Title: Pristanic acid

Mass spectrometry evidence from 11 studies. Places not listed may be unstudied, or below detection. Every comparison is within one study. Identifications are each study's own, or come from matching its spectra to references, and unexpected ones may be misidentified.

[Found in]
* blood plasma (Homo sapiens); 6 studies
* larva (Danio rerio); 1 study
* fibroblasts (Homo sapiens); 1 study
* feces (Homo sapiens); 1 study
* skeletal muscle (Mus musculus); 1 study
* soft tissue sarcoma (Mus musculus); 1 study
* liver (Mus musculus); 1 study

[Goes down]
* obesity without neuropathy vs lean controls [blood plasma of obese adults vs blood plasma of lean adults without neuropathy]: 1.7x (n=43)
* during COVID-19 vs before COVID-19 diagnosis [plasma of patients with COVID-19]: 1.6x (n=86)